== Human in vivo 3-minute salivary pellicle formed on titanium [1-219 of 438] ==

Saliva coats oral surfaces within minutes with an adsorbed protein layer known as the acquired pellicle, which matters for implants because it influences which bacteria settle. Titanium specimens were held in the buccal sulcus of the lower jaw of healthy non-smokers for 3 minutes, and the adsorbed proteins were eluted, separated on gels and identified by mass spectrometry. Titanium was one of several restorative materials compared with bovine enamel.

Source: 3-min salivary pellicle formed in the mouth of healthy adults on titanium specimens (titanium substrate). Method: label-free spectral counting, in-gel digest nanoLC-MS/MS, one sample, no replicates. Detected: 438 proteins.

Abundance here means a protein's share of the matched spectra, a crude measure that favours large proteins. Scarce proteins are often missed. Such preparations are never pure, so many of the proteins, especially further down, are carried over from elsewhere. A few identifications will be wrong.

Rank	Gene	Description	Share (%)
1	ZG16B	Zymogen granule protein 16 homolog B	3.6
2	TGM3	Protein-glutamine gamma-glutamyltransferase E	2.9
3	CA6	Carbonic anhydrase 6	2.1
4	LYZ	Lysozyme C	2
5	S100A9	Protein S100-A9	1.8
6	S100A8	Protein S100-A8	1.5
7	KRT14	Keratin, type I cytoskeletal 14	1.5
8	C4B	Complement C4-B	1.4
9	ALB	Albumin	1.4
10	ACTG1	Actin, cytoplasmic 2	1.4
11	PIP	Prolactin-inducible protein	1.3
12	KRT5	Keratin, type II cytoskeletal 5	1.2
13	AHNAK	Neuroblast differentiation-associated protein AHNAK	0.94
14	BPIFA2	BPI fold-containing family A member 2	0.91
15	KRT16	Keratin, type I cytoskeletal 16	0.87
16	LTF	Lactotransferrin	0.83
17	DSP	Desmoplakin	0.83
18	APOA1	Apolipoprotein A-I	0.83
19	KRT6A	Keratin, type II cytoskeletal 6A	0.76
20	P0DOX5	Immunoglobulin gamma-1 heavy chain	0.7
21	MPO	Myeloperoxidase	0.66
22	ANXA1	Annexin A1	0.64
23	PKM	Pyruvate kinase PKM	0.62
24	CST1	Cystatin-SN	0.58
25	DEFA1/DEFA3	Neutrophil defensin 1	0.56
26	IGKC	Immunoglobulin kappa constant	0.52
27	SFN	14-3-3 protein sigma	0.5
28	ALDOA	Fructose-bisphosphate aldolase A	0.49
29	DSG1	Desmoglein-1	0.48
30	ACTN4	Alpha-actinin-4	0.46
31	JUP	Junction plakoglobin	0.45
32	GSN	Gelsolin	0.43
33	PGK1	Phosphoglycerate kinase 1	0.42
34	C3	Complement C3	0.4
35	KRT17	Keratin, type I cytoskeletal 17	0.4
36	AMY1A	Alpha-amylase 1	0.4
37	YWHAZ	14-3-3 protein zeta/delta	0.39
38	TUBB4B	Tubulin beta-4B chain	0.39
39	FGB	Fibrinogen beta chain	0.39
40	SERPINB1	Leukocyte elastase inhibitor	0.39
41	TUBA1B	Tubulin alpha-1B chain	0.38
42	SLPI	Antileukoproteinase	0.38
43	CAPN1	Calpain-1 catalytic subunit	0.38
44	LCP1	Plastin-2	0.37
45	FGG	Fibrinogen gamma chain	0.36
46	GAPDH	Glyceraldehyde-3-phosphate dehydrogenase	0.34
47	ANXA2	Annexin A2	0.34
48	LPO	Lactoperoxidase	0.34
49	PRTN3	Myeloblastin	0.33
50	HRNR	Hornerin	0.32
51	PFN1	Profilin-1	0.3
52	QPCT	Glutaminyl-peptide cyclotransferase	0.3
53	PIGR	Polymeric immunoglobulin receptor	0.3
54	TPM3	Tropomyosin alpha-3 chain	0.3
55	KRT4	Keratin, type II cytoskeletal 4	0.29
56	FBLN1	Fibulin-1	0.29
57	G6PD	Glucose-6-phosphate 1-dehydrogenase	0.29
58	CRNN	Cornulin	0.27
59	TLN1	Talin-1	0.26
60	DSG3	Desmoglein-3	0.26
61	PRR27	Proline-rich protein 27	0.26
62	TKT	Transketolase	0.25
63	KRT13	Keratin, type I cytoskeletal 13	0.25
64	HSPB1	Heat shock protein beta-1	0.25
65	GCA	Grancalcin	0.25
66	ADH7	All-trans-retinol dehydrogenase [NAD(+)] ADH7	0.24
67	CFH	Complement factor H	0.24
68	DSC1	Desmocollin-1	0.24
69	ACTN1	Alpha-actinin-1	0.24
70	EEF1A1/EEF1A1P5	Elongation factor 1-alpha 1	0.24
71	IGHA1	Immunoglobulin heavy constant alpha 1	0.24
72	MGP	Matrix Gla protein	0.23
73	KRT78	Keratin, type II cytoskeletal 78	0.23
74	YWHAE	14-3-3 protein epsilon	0.23
75	NAGK	N-acetyl-D-glucosamine kinase	0.23
76	THBS1	Thrombospondin-1	0.23
77	PGD	6-phosphogluconate dehydrogenase, decarboxylating	0.22
78	S100A12	Protein S100-A12	0.22
79	CFL1	Cofilin-1	0.22
80	IGLL5	Immunoglobulin lambda-1 light chain	0.22
81	CSTB	Cystatin-B	0.22
82	A2ML1	Alpha-2-macroglobulin-like protein 1	0.22
83	BPIFB1	BPI fold-containing family B member 1	0.22
84	CST2	Cystatin-SA	0.22
85	SPRR3	Small proline-rich protein 3	0.21
86	CST5	Cystatin-D	0.21
87	CAPNS1	Calpain small subunit 1	0.2
88	PRDX5	Peroxiredoxin-5, mitochondrial	0.2
89	CAP1	Adenylyl cyclase-associated protein 1	0.2
90	ARG1	Arginase-1	0.2
91	PLIN3	Perilipin-3	0.2
92	HK3	Hexokinase-3	0.2
93	FABP5	Fatty acid-binding protein 5	0.19
94	HSPA1A/HSPA1B	Heat shock 70 kDa protein 1A	0.19
95	PCBP1	Poly(rC)-binding protein 1	0.19
96	CAMP	Cathelicidin antimicrobial peptide	0.18
97	PRDX1	Peroxiredoxin-1	0.18
98	EEF2	Elongation factor 2	0.18
99	NDRG1	Protein NDRG1	0.18
100	SERPINB3	Serpin B3	0.18
101	AZU1	Azurocidin	0.17
102	AZGP1	Zinc-alpha-2-glycoprotein	0.17
103	MUC7	Mucin-7	0.17
104	SBSN	Suprabasin	0.16
105	GSTP1	Glutathione S-transferase P	0.16
106	CD14	Monocyte differentiation antigen CD14	0.16
107	PDCD6IP	Programmed cell death 6-interacting protein	0.16
108	CAT	Catalase	0.16
109	FBLN5	Fibulin-5	0.16
110	ITIH2	Inter-alpha-trypsin inhibitor heavy chain H2	0.15
111	ERO1A	ERO1-like protein alpha	0.15
112	NCF2	Neutrophil cytosol factor 2	0.15
113	IGHM	Immunoglobulin heavy constant mu	0.15
114	SPARCL1	SPARC-like protein 1	0.15
115	IGHG2	Immunoglobulin heavy constant gamma 2	0.15
116	HSP90AA1	Heat shock protein HSP 90-alpha	0.14
117	OSTF1	Osteoclast-stimulating factor 1	0.14
118	YWHAB	14-3-3 protein beta/alpha	0.14
119	ENO1	Alpha-enolase	0.14
120	QSOX1	Sulfhydryl oxidase 1	0.14
121	MGLL	Monoglyceride lipase	0.14
122	LEG1	Protein LEG1 homolog	0.14
123	CTSD	Cathepsin D	0.14
124	HRG	Histidine-rich glycoprotein	0.14
125	ANP32B	Acidic leucine-rich nuclear phosphoprotein 32 family member B	0.14
126	TAGLN2	Transgelin-2	0.14
127	SERPINC1	Antithrombin-III	0.14
128	SERPINB5	Serpin B5	0.14
129	PPIA	Peptidyl-prolyl cis-trans isomerase A	0.14
130	NCCRP1	F-box only protein 50	0.14
131	FLG2	Filaggrin-2	0.14
132	RAC2	Ras-related C3 botulinum toxin substrate 2	0.14
133	ARHGDIB	Rho GDP-dissociation inhibitor 2	0.14
134	KRT80	Keratin, type II cytoskeletal 80	0.13
135	CRISP3	Cysteine-rich secretory protein 3	0.13
136	EZR	Ezrin	0.13
137	FGA	Fibrinogen alpha chain	0.13
138	SERPINA1	Alpha-1-antitrypsin	0.13
139	RPSA	Small ribosomal subunit protein uS2	0.13
140	LDHA	L-lactate dehydrogenase A chain	0.13
141	RPS19	Small ribosomal subunit protein eS19	0.13
142	MAMDC2	MAM domain-containing protein 2	0.13
143	CST3	Cystatin-C	0.13
144	APOE	Apolipoprotein E	0.13
145	LGALS3	Galectin-3	0.13
146	PAM	Peptidyl-glycine alpha-amidating monooxygenase	0.12
147	NME1	Nucleoside diphosphate kinase A	0.12
148	CLIC1	Chloride intracellular channel protein 1	0.12
149	VTN	Vitronectin	0.12
150	HTRA1	Serine protease HTRA1	0.12
151	RPL12	Large ribosomal subunit protein uL11	0.12
152	TUBB	Tubulin beta chain	0.12
153	ELANE	Neutrophil elastase	0.12
154	PON1	Serum paraoxonase/arylesterase 1	0.12
155	IQGAP1	Ras GTPase-activating-like protein IQGAP1	0.12
156	MYL6	Myosin light polypeptide 6	0.12
157	APOA2	Apolipoprotein A-II	0.12
158	DMBT1	Scavenger receptor cysteine-rich domain-containing protein DMBT1	0.12
159	MSLN	Mesothelin	0.12
160	GPI	Glucose-6-phosphate isomerase	0.12
161	IGLC2/IGLC3	Immunoglobulin lambda constant 2	0.11
162	C5	Complement C5	0.11
163	NCF1B/NCF1C/NCF1	Putative neutrophil cytosol factor 1B	0.11
164	ACTR3	Actin-related protein 3	0.11
165	FERMT3	Fermitin family homolog 3	0.11
166	KLK10	Kallikrein-10	0.11
167	CAPZA1	F-actin-capping protein subunit alpha-1	0.11
168	PYGL	Glycogen phosphorylase, liver form	0.11
169	CTSG	Cathepsin G	0.11
170	CORO1A	Coronin-1A	0.1
171	SERPINB12	Serpin B12	0.1
172	TXN	Thioredoxin	0.1
173	ARPC2	Actin-related protein 2/3 complex subunit 2	0.1
174	SERPINB2	Plasminogen activator inhibitor 2	0.1
175	BPIFB2	BPI fold-containing family B member 2	0.1
176	TPP1	Tripeptidyl-peptidase 1	0.1
177	CLU	Clusterin	0.1
178	VSIG10L	V-set and immunoglobulin domain-containing protein 10-like	0.1
179	CRABP2	Cellular retinoic acid-binding protein 2	0.1
180	RETN	Resistin	0.1
181	S100A11	Protein S100-A11	0.096
182	RNASE3	Eosinophil cationic protein	0.096
183	EFEMP1	EGF-containing fibulin-like extracellular matrix protein 1	0.096
184	DNAJB1	DnaJ homolog subfamily B member 1	0.096
185	HNRNPA2B1	Heterogeneous nuclear ribonucleoproteins A2/B1	0.096
186	PRDX6	Peroxiredoxin-6	0.096
187	CAPG	Macrophage-capping protein	0.096
188	VIM	Vimentin	0.096
189	IGHG3	Immunoglobulin heavy constant gamma 3	0.096
190	VAT1	Synaptic vesicle membrane protein VAT-1 homolog	0.096
191	CALML3	Calmodulin-like protein 3	0.096
192	GPX3	Glutathione peroxidase 3	0.088
193	YWHAH	14-3-3 protein eta	0.088
194	PDIA3	Protein disulfide-isomerase A3	0.088
195	MYH9	Myosin-9	0.088
196	PKP1	Plakophilin-1	0.088
197	ECM1	Extracellular matrix protein 1	0.088
198	CASP14	Caspase-14	0.088
199	PLG	Plasminogen	0.088
200	KRT31	Keratin, type I cuticular Ha1	0.088
201	RNASE4	Ribonuclease 4	0.088
202	HBB	Hemoglobin subunit beta	0.088
203	ARF1/ARF3	ADP-ribosylation factor 1	0.088
204	ST13/ST13P4	Hsc70-interacting protein	0.088
205	PSAP	Prosaposin	0.088
206	MMP9	Matrix metalloproteinase-9	0.088
207	P4HB	Protein disulfide-isomerase	0.088
208	RHOA	Transforming protein RhoA	0.088
209	CP	Ceruloplasmin	0.08
210	ALAD	Delta-aminolevulinic acid dehydratase	0.08
211	PDCD6	Programmed cell death protein 6	0.08
212	NUCB2	Nucleobindin-2	0.08
213	LCN2	Neutrophil gelatinase-associated lipocalin	0.08
214	CAPN2	Calpain-2 catalytic subunit	0.08
215	PLOD1	Procollagen-lysine,2-oxoglutarate 5-dioxygenase 1	0.08
216	KRT6B	Keratin, type II cytoskeletal 6B	0.08
217	TGM1	Protein-glutamine gamma-glutamyltransferase K	0.08
218	PADI1	Protein-arginine deiminase type-1	0.08
219	MYL12A/MYL12B	Myosin regulatory light chain 12A	0.08

Salivary secretory proteins (ZG16B, carbonic anhydrase 6, lysozyme, BPIFA2, cystatin-SN) sit near the top alongside neutrophil proteins such as S100A8/A9 and myeloperoxidase. Plasma proteins including albumin, apolipoprotein A-I, fibrinogen chains, antithrombin-III and paraoxonase 1 indicate some serum or gingival crevicular fluid input.